Zea mays UDP-glucose 6-dehydrogenase (LOC100285497)

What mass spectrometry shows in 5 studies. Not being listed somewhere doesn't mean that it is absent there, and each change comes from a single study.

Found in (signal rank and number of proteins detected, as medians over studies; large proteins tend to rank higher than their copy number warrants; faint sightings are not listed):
  root (Zea mays with Herbaspirillum seropedicae) [rank 130 of 1000 (1 study)]
  leaf [rank 520 of 1400 (2 studies, 280 to 770)]
  callus [rank 960 of 1400 (1 study)]
  root [rank 1200 of 2200 (1 study)]

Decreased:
  leaves of popcorn maize seedlings of the osmotic-sensitive inbred line 1877-3; PEG osmotic stress vs control in sensitive line: 2.2× (n=3)